Title: T-complex protein 1 subunit eta (LOC100784862), Glycine max

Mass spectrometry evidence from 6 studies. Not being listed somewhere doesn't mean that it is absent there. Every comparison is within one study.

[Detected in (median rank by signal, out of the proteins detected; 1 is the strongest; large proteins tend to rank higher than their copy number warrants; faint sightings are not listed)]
* radicle — rank 210 of 3100 (1 study)
* alternative protein food — rank 460 of 4300 (1 study)
* leaf — rank 910 of 4500 (2 studies, 660 to 1200)
* seed — rank 1900 of 3500 (1 study)
* root — rank 3200 of 5500 (1 study)